## CS – Citrate synthase, Felis catus

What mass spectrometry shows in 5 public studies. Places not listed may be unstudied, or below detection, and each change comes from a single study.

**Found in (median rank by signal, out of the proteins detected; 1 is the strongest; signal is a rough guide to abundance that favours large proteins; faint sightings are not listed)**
- heart | rank 38 of 530 (1 study)
- brain | rank 83 of 1300 (1 study)
- oocytes | rank 160 of 3200 (1 study)
- renal medulla | rank 180 of 2400 (1 study)
- renal cortex | rank 220 of 2600 (1 study)
- skeletal muscle | rank 220 of 2100 (1 study)
- connective tissue | rank 790 of 1800 (1 study)